**Poly [ADP-ribose] polymerase (parp4), Danio rerio**

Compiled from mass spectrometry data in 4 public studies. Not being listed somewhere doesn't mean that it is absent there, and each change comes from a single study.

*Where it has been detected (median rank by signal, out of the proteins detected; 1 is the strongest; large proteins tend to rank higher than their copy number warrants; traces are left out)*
* gastrointestinal tract [rank 1100 of 1700 (1 study)]
* PAC2 cells [rank 2500 of 6400 (1 study)]
* ventricle [rank 2800 of 5000 (1 study)]
* atrium [rank 3200 of 5300 (1 study)]
* larval trunk [rank 3500 of 5700 (1 study)]